**LOC100360260 (Chromobox homolog 3 (HP1 gamma homolog, Drosophila)), Rattus norvegicus**

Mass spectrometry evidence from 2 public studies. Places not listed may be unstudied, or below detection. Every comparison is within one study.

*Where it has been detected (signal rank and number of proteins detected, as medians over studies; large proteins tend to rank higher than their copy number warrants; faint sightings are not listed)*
• R28 cells [no. 900 of 4200 (1 study)]
• oligodendrocyte precursor cells [no. 830 of 3400 (1 study)]

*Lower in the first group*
• primary oligodendrocyte precursor cells from neonatal rat cortex, differentiated in culture | 6 days of differentiation vs undifferentiated | 2.3× (n=2)